Protein composition of the lower lung lobe in control domestic pigs [1-229 of 3206]

Lung tissue from the lower lobes of healthy control pigs was pulverized, lysed whole and profiled by label-free proteomics. These animals were the controls in a pulmonary vein banding model of pulmonary hypertension, in which the veins draining the lower lobes are narrowed. In banded animals the lower lobes experience high pressure and low flow.

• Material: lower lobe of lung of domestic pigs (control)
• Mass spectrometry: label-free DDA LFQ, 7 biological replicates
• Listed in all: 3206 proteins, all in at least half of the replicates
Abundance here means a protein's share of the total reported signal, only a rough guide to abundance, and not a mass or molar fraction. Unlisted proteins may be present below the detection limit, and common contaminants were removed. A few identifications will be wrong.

gene,accession,name,amount (%)
LOC100737768,XP_020942626.1,hemoglobin subunit alpha-like,7.5
ALB,P08835,Albumin,5.6
ACTG1,XP_003357976.1,"actin, cytoplasmic 2",5.5
HBB,P02067,Hemoglobin subunit beta,5
ACTA2,XP_020927845.1,"actin, aortic smooth muscle isoform X1",1.7
FLNA,XP_020936397.1,filamin-A isoform X10,1.7
VIM,P02543,Vimentin,1.6
MYH9,XP_020947197.1,myosin-9,1.6
AHNAK,XP_013849669.2,neuroblast differentiation-associated protein AHNAK,1.2
MYH11,XP_020941824.1,myosin-11,1.2
TF,NP_001231582.1,serotransferrin precursor,1.1
CBR2,Q29529,Carbonyl reductase [NADPH] 2,1.1
ANXA2,P19620,Annexin A2,0.99
LOC100152327,NP_001230248.1,immunoglobulin lambda-like polypeptide 5 precursor,0.95
COL6A3,XP_020931400.1,collagen alpha-3(VI) chain,0.86
TGM2,XP_003360037.3,protein-glutamine gamma-glutamyltransferase 2,0.82
TUBB4B,XP_003122400.2,tubulin beta-4B chain,0.71
TLN1,XP_020921327.1,talin-1 isoform X3,0.71
H2BC11,XP_020955502.1,histone H2B type 1-J,0.66
VCL,P26234,Vinculin,0.65
LMNA,XP_020944105.1,prelamin-A/C isoform X1,0.65
ANXA5,XP_003129266.2,annexin A5,0.64
A2M,XP_020948035.1,alpha-2-macroglobulin isoform X2,0.64
SPTAN1,XP_013849361.2,"spectrin alpha chain, non-erythrocytic 1",0.62
TUBA1B,Q2XVP4,Tubulin alpha-1B chain,0.6
LOC396781,NP_998993.1,IgG heavy chain precursor,0.6
SPTBN1,XP_020943881.1,"spectrin beta chain, non-erythrocytic 1 isoform X1",0.53
TAGLN,NP_001231079.1,transgelin,0.52
GAPDH,P00355,Glyceraldehyde-3-phosphate dehydrogenase,0.51
EEF1A1,XP_005654459.1,elongation factor 1-alpha 1 isoform X1,0.5
TPM1,XP_020940135.1,tropomyosin alpha-1 chain isoform X3,0.48
DES,P02540,Desmin,0.47
HSP90AA1,O02705,Heat shock protein HSP 90-alpha,0.44
MYL6,P60662,Myosin light polypeptide 6,0.4
ACTN1,NP_001229990.1,alpha-actinin-1,0.4
FN1,XP_003133690.2,fibronectin,0.39
C3,P01025,Complement C3,0.37
MSN,P26042,Moesin,0.37
NPG4,P51525,Prophenin-2,0.36
PPIA,P62936,Peptidyl-prolyl cis-trans isomerase A,0.36
TAGLN2,XP_020945244.1,transgelin-2,0.35
H2AX,XP_003129998.3,histone H2AX,0.35
PLEC,XP_020946044.1,plectin isoform X21,0.34
LOC100125542,XP_020937735.1,immunoglobulin heavy variable 3-23,0.34
TMSB4,Q95274,Thymosin beta-4,0.34
HP,Q8SPS7,Haptoglobin,0.33
HSPA8,NP_001230836.1,heat shock cognate 71 kDa protein,0.33
EHD2,XP_013854004.1,EH domain-containing protein 2,0.33
UBA52/UBC,P63053,Ubiquitin-ribosomal protein eL40 fusion protein,0.29
FGB,NP_001231042.1,fibrinogen beta chain precursor,0.29
MYH10,XP_020923522.1,myosin-10,0.29
CLTC,XP_020921708.1,clathrin heavy chain 1 isoform X3,0.28
YWHAE,XP_020923210.1,14-3-3 protein epsilon isoform X1,0.27
ENO1,XP_020950937.1,alpha-enolase isoform X1,0.27
XP_020934123.1,XP_020934123.1,trypsinogen isoform X1,0.27
CFL1,P10668,Cofilin-1,0.27
FGG,XP_005666850.1,fibrinogen gamma chain isoform X1,0.26
PKM,XP_020954784.1,pyruvate kinase PKM isoform X8,0.26
ATP5F1B,XP_001929445.4,"ATP synthase subunit beta, mitochondrial",0.25
DPYSL2,XP_020929234.1,dihydropyrimidinase-related protein 2 isoform X2,0.25
PFN1,NP_001231345.1,profilin-1,0.25
CAVIN1,XP_020922642.1,polymerase I and transcript release factor,0.25
PDIA3,NP_001182041.1,protein disulfide-isomerase A3 precursor,0.24
LOC100623720,XP_020926755.1,collagen alpha-1(VI) chain,0.24
LCP1,XP_005668474.1,plastin-2,0.24
HSPG2,XP_020951154.1,basement membrane-specific heparan sulfate proteoglycan core protein isoform X16,0.23
ANXA1,P19619,Annexin A1,0.23
HSP90B1,Q29092,Endoplasmin,0.23
EEF2,XP_003354050.1,elongation factor 2 isoform X1,0.23
HSPA5,XP_001927830.4,78 kDa glucose-regulated protein isoform X2,0.23
HSPB1,Q5S1U1,Heat shock protein beta-1,0.23
H2AC20,XP_013852658.1,histone H2A type 2-C,0.22
LOC100525821,P62802,Histone H4,0.22
CALM2,XP_003125211.1,calmodulin,0.22
HNRNPA2B1,XP_020934637.1,heterogeneous nuclear ribonucleoproteins A2/B1 isoform X1,0.22
TKT,NP_001106151.1,transketolase,0.22
IQGAP1,XP_020954569.1,ras GTPase-activating-like protein IQGAP1,0.21
FGA,XP_020957143.1,fibrinogen alpha chain isoform X2,0.2
YWHAZ,XP_020944416.1,14-3-3 protein zeta/delta isoform X1,0.2
PRDX6,Q9TSX9,Peroxiredoxin-6,0.2
COL1A1,XP_020922814.1,collagen alpha-1(I) chain isoform X3,0.2
KRT8,NP_001153087.1,"keratin, type II cytoskeletal 8",0.2
PGK1,Q7SIB7,Phosphoglycerate kinase 1,0.19
ACTN4,XP_003355931.2,alpha-actinin-4 isoform X3,0.19
MYH14,XP_020950448.1,myosin-14 isoform X6,0.19
HPX,P50828,Hemopexin,0.19
ALDOA,XP_020943663.1,fructose-bisphosphate aldolase A isoform X4,0.19
CAP1,XP_020951657.1,adenylyl cyclase-associated protein 1 isoform X1,0.19
ATP5F1A,P80021,"ATP synthase F(1) complex subunit alpha, mitochondrial",0.19
COL6A2,XP_020938158.1,collagen alpha-2(VI) chain,0.19
FHL1,NP_999540.1,four and a half LIM domains protein 1,0.18
LOC733637,NP_001231180.1,myosin regulatory light chain 2 protein isoform 2,0.18
APOA1,P18648,Apolipoprotein A-I,0.18
FLNB,XP_020924726.1,filamin-B isoform X7,0.17
CSRP1,XP_003357724.1,cysteine and glycine-rich protein 1,0.17
LOC100739163,XP_020938403.1,glutathione S-transferase P-like isoform X3,0.17
KRT19,XP_003131485.1,"keratin, type I cytoskeletal 19",0.17
LGALS1,NP_001001867.1,galectin-1,0.17
PEBP1,XP_003132938.1,phosphatidylethanolamine-binding protein 1 isoform X1,0.17
LOC106504545,XP_020955331.1,serpin A3-8,0.17
DYNC1H1,XP_020937243.1,cytoplasmic dynein 1 heavy chain 1,0.16
TPM2,XP_005660265.1,tropomyosin beta chain isoform X3,0.16
TPM3,NP_001001632.1,tropomyosin alpha-3 chain,0.16
OGN,XP_020941477.1,mimecan isoform X1,0.16
YWHAB,XP_005673018.1,14-3-3 protein beta/alpha,0.16
TUBB,Q767L7,Tubulin beta chain,0.16
SERPINH1,NP_001231061.1,serpin H1 precursor,0.16
HNRNPK,XP_020919685.1,heterogeneous nuclear ribonucleoprotein K isoform X3,0.16
CALD1,XP_020934828.1,caldesmon isoform X6,0.16
ITIH4,XP_020924169.1,inter-alpha-trypsin inhibitor heavy chain H4 isoform X2,0.15
ARHGDIA,XP_020921798.1,rho GDP-dissociation inhibitor 1 isoform X2,0.15
CAT,O62839,Catalase,0.15
TPI1,Q29371,Triosephosphate isomerase,0.15
HSPA1B,Q6S4N2,Heat shock 70 kDa protein 1B,0.14
P4HB,XP_020922086.1,protein disulfide-isomerase,0.14
MACF1,XP_020951642.1,microtubule-actin cross-linking factor 1,0.14
CALR,P28491,Calreticulin,0.14
CNN1,Q08092,Calponin-1,0.14
PARK7,NP_001072131.1,protein DJ-1,0.14
LMNB1,XP_003123930.2,lamin-B1,0.14
FASN,NP_001093400.1,fatty acid synthase,0.13
LUM,NP_001230268.1,lumican precursor,0.13
TNS1,XP_020930866.1,tensin-1,0.13
AGER,XP_013833109.1,advanced glycosylation end product-specific receptor isoform X1,0.12
LDHA,P00339,L-lactate dehydrogenase A chain,0.12
VCP,P03974,Transitional endoplasmic reticulum ATPase,0.12
COL14A1,XP_020946209.1,collagen alpha-1(XIV) chain isoform X4,0.12
PRDX2,NP_001231403.1,peroxiredoxin-2,0.12
PZP,XP_020948034.1,pregnancy zone protein,0.12
RBMS3,XP_020925631.1,"RNA-binding motif, single-stranded-interacting protein 3 isoform X3",0.12
MYO1C,XP_020923218.1,unconventional myosin-Ic isoform X4,0.12
LAP3,P28839,Cytosol aminopeptidase,0.11
CRIP2,XP_020937308.1,cysteine-rich protein 2 isoform X2,0.11
TNC,XP_020938789.1,tenascin isoform X5,0.11
ANXA6,XP_005672670.3,annexin A6,0.11
LDHB,P00336,L-lactate dehydrogenase B chain,0.11
TGFBI,XP_020940443.1,transforming growth factor-beta-induced protein ig-h3,0.11
ACTR3,NP_001127815.1,actin-related protein 3,0.1
PGAM1,XP_003483583.1,phosphoglycerate mutase 1,0.1
IDH2,NP_001157479.1,"isocitrate dehydrogenase , mitochondrial",0.1
LPP,XP_020926910.1,lipoma-preferred partner,0.1
GPI,P08059,Glucose-6-phosphate isomerase,0.1
PRDX1,XP_020952403.1,peroxiredoxin-1,0.1
WDR1,XP_020956671.1,WD repeat-containing protein 1,0.1
UBA1,XP_020936016.1,ubiquitin-like modifier-activating enzyme 1,0.1
CAV1,Q6RVA9,Caveolin-1,0.099
PGD,XP_003127605.2,"6-phosphogluconate dehydrogenase, decarboxylating",0.099
HNRNPM,XP_005654810.2,heterogeneous nuclear ribonucleoprotein M isoform X1,0.098
CAVIN2,XP_005652497.1,serum deprivation-response protein,0.098
HMGB1,P12682,High mobility group protein B1,0.098
PLS3,XP_001925971.4,plastin-3,0.097
FERMT2,XP_020957796.1,fermitin family homolog 2 isoform X6,0.096
CP,NP_001254623.2,ceruloplasmin precursor,0.094
GDI2,Q6Q7J2,Rab GDP dissociation inhibitor beta,0.092
PRELP,XP_005656706.1,prolargin,0.091
LAMC1,NP_001258644.1,laminin subunit gamma-1 precursor,0.091
ALDH1A1,XP_020920570.1,retinal dehydrogenase 1,0.09
HSPD1,NP_001241645.1,"60 kDa heat shock protein, mitochondrial",0.09
FBN1,Q9TV36,Fibrillin-1,0.089
ORM1,XP_005660429.1,alpha-1-acid glycoprotein isoform X2,0.089
DHX9,XP_020919438.1,ATP-dependent RNA helicase A isoform X1,0.089
MFAP4,XP_020923614.1,microfibril-associated glycoprotein 4,0.089
CAPNS1,P04574,Calpain small subunit 1,0.087
S100A6,Q2EN75,Protein S100-A6,0.086
DPYSL3,XP_003124114.4,dihydropyrimidinase-related protein 3,0.085
S100A12,P80310,Protein S100-A12,0.085
LTA4H,NP_001172061.2,leukotriene A-4 hydrolase,0.085
MDH2,NP_001231082.1,"malate dehydrogenase, mitochondrial",0.085
PDIA4,NP_001254763.1,protein disulfide-isomerase A4 precursor,0.084
HNRNPA3,XP_020930797.1,heterogeneous nuclear ribonucleoprotein A3 isoform X5,0.083
LAMB2,XP_020926319.1,laminin subunit beta-2,0.081
PGM5,XP_003121981.4,phosphoglucomutase-like protein 5,0.08
ALDH2,Q2XQV4,"Aldehyde dehydrogenase, mitochondrial",0.079
CAPN2,NP_001093658.1,calpain-2 catalytic subunit,0.078
NID1,XP_020929418.1,nidogen-1 isoform X2,0.077
MYLK,XP_020925894.1,"myosin light chain kinase, smooth muscle isoform X1",0.077
HSP90AB1,XP_005666120.1,heat shock protein HSP 90-beta isoform X1,0.076
AHSG,XP_005652426.1,alpha-2-HS-glycoprotein,0.075
GC,XP_003357019.1,vitamin D-binding protein,0.075
FABP5,NP_001034835.1,"fatty acid-binding protein, epidermal",0.075
POSTN,NP_001193276.1,periostin isoform 1 precursor,0.074
PCBP1,XP_003125105.1,poly(rC)-binding protein 1,0.074
FKBP1A,NP_001033089.1,peptidyl-prolyl cis-trans isomerase FKBP1A,0.074
DCN,Q9XSD9,Decorin,0.074
ENPP6,XP_020930545.1,ectonucleotide pyrophosphatase/phosphodiesterase family member 6,0.073
LOC100156325,XP_001928879.1,serpin A3-6,0.072
S100A8,NP_001153743.1,protein S100-A8,0.071
FBLN5,XP_001929062.1,fibulin-5 isoform X3,0.071
LTF,P14632,Lactotransferrin,0.071
RAN,XP_020928360.1,GTP-binding nuclear protein Ran,0.07
CTNNA1,XP_003124036.3,catenin alpha-1,0.07
YWHAG,XP_005662019.1,14-3-3 protein gamma,0.07
EZR,XP_013847913.2,ezrin,0.069
SFPQ,XP_020951556.1,"splicing factor, proline- and glutamine-rich isoform X1",0.069
SERPINA3-2,NP_998952.1,alpha-1-antichymotrypsin 2 precursor,0.069
PTBP1,Q29099,Polypyrimidine tract-binding protein 1,0.069
NCL,XP_020930619.1,nucleolin isoform X2,0.068
ILK,XP_005656654.1,integrin-linked protein kinase isoform X2,0.068
SELENBP1,XP_001929678.1,selenium-binding protein 1 isoform X3,0.068
YWHAQ,XP_020943521.1,14-3-3 protein theta,0.068
TJP1,XP_003480471.3,tight junction protein ZO-1 isoform X10,0.068
TALDO1,NP_001231864.1,transaldolase,0.067
ACO2,P16276,"Aconitate hydratase, mitochondrial",0.067
SERPINB1,XP_003482167.1,leukocyte elastase inhibitor,0.066
HNRNPF,XP_020929556.1,heterogeneous nuclear ribonucleoprotein F,0.066
ARF1,XP_020932909.1,ADP-ribosylation factor 1 isoform X3,0.066
ARPC2,NP_001177168.1,actin-related protein 2/3 complex subunit 2,0.065
DDX17,XP_020947146.1,"probable ATP-dependent RNA helicase DDX17, partial",0.065
EIF4A1,NP_001093666.1,eukaryotic initiation factor 4A-I,0.065
PDLIM1,NP_001302707.1,PDZ and LIM domain protein 1,0.064
TXN,P82460,Thioredoxin,0.064
NPG1,P32194,Protegrin-1,0.063
LOC396685,XP_013833854.1,serpin A3-8,0.063
FLNC,XP_003134748.1,filamin-C isoform X6,0.063
EPB41L2,XP_020943702.1,band 4.1-like protein 2 isoform X1,0.063
RPSA,Q4GWZ2,Small ribosomal subunit protein uS2,0.062
ARHGDIB,NP_001231169.1,rho GDP-dissociation inhibitor 2,0.062
A1BG,XP_003128180.1,alpha-1B-glycoprotein,0.062
MDH1,P11708,"Malate dehydrogenase, cytoplasmic",0.061
MAP4,XP_005669550.1,microtubule-associated protein 4 isoform X18,0.061
MIF,P80928,Macrophage migration inhibitory factor,0.061
S100A10,XP_005663495.1,protein S100-A10 isoform X1,0.061
RACK1,P63246,Small ribosomal subunit protein RACK1,0.061
COL12A1,XP_013848274.2,collagen alpha-1(XII) chain isoform X2,0.061
LOC396684,XP_013833856.2,serpin A3-5,0.061
GNAI2,XP_020924205.1,guanine nucleotide-binding protein G(i) subunit alpha-2 isoform X1,0.06
LOC106504547,XP_020955329.1,serpin A3-8,0.06
SOD1,P04178,Superoxide dismutase [Cu-Zn],0.06
CAPZB,A0PFK7,F-actin-capping protein subunit beta,0.06

Blood proteins dominate the top of the list, led by hemoglobin chains and albumin, and immunoglobulins, haptoglobin and complement C3 are also present; this reflects the heavy blood content of lung tissue. Cytoskeletal and smooth-muscle proteins rank high, including cytoplasmic and smooth-muscle actin, filamin-A, vimentin, myosin-11 and desmin, as expected from vessel and airway walls. Carbonyl reductase 2, a characteristic abundant enzyme of pig lung, is also near the top.